## Daphnia magna APZ42_011796, Clustered mitochondria protein homolog [A0A162T1D9]

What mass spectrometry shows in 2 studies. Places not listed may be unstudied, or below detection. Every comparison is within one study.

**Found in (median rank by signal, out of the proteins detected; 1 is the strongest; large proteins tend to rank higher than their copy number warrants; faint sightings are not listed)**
whole organism — rank 640 of 2300 (1 study)
gut — rank 1900 of 5000 (1 study)
whole body — rank 1900 of 4400 (1 study)